Human iPSC-derived cortical neurons exposed to Parkinson's disease-derived alpha-synuclein fibrils

Cortical neurons differentiated from pooled iPSCs of healthy donors were incubated for 24 h with alpha-synuclein fibrils or with PBS. The fibrils were amplified by protein misfolding cyclic amplification (PMCA), seeded with brain homogenate from Parkinson's disease patients so that they copy the disease-specific fibril structure. Fibrillar alpha-synuclein can be taken up by neurons and seed further aggregation. These data come from the trypsin-only arm of a LiP-MS experiment and report protein abundance.

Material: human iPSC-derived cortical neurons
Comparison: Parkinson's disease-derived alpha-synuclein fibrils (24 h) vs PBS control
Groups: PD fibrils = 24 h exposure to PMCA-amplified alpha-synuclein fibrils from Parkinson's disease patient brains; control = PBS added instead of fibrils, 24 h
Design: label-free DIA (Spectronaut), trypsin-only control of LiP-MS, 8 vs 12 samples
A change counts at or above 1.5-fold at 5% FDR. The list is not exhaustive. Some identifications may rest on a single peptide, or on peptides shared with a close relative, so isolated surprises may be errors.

Of 6339 proteins tested, 1 was higher and none lower in “PD fibrils” than in “control”.

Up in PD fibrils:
gene,protein,fold_change,consistent_replicates,q
SNCA,Alpha-synuclein,5×,8/8,2e-09

Alpha-synuclein rises, which most likely reflects the added fibrils associated with the cells, not increased expression by the neurons.